## STD1 (Dual-Specificity Tyrosine-Regulated Protein Kinase involved in starch degradation___(1 of 2) PTHR24058:SF23 - SERINE/THREONINE KINASE-RELATED) in Chlamydomonas reinhardtii [CHLRE_07g337300v5]

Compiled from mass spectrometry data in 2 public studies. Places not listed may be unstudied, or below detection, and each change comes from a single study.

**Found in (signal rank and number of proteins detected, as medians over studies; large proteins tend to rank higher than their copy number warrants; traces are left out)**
* cultured cells  no. 2000 of 3500 (1 study)

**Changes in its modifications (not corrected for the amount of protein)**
* S182 phosphorylation (CHLRE_07g337300v5): high light for 24 h vs normal light — Chlamydomonas reinhardtii cells grown photoautotrophically in TP medium (strains CC-124, CC-125 and CC-4375 IFT46::YFP) — 2.3x lower (n=12)
* S187 phosphorylation (CHLRE_07g337300v5): high light for 24 h vs normal light — Chlamydomonas reinhardtii cells grown photoautotrophically in TP medium (strains CC-124, CC-125 and CC-4375 IFT46::YFP) — 2.1x lower (n=12)
* S509 phosphorylation (CHLRE_07g337300v5): high light for 24 h vs normal light — Chlamydomonas reinhardtii cells grown photoautotrophically in TP medium (strains CC-124, CC-125 and CC-4375 IFT46::YFP) — 1.9x higher (n=12)
* S532 phosphorylation (CHLRE_07g337300v5): high light for 24 h vs normal light — Chlamydomonas reinhardtii cells grown photoautotrophically in TP medium (strains CC-124, CC-125 and CC-4375 IFT46::YFP) — 2.5x higher (n=12)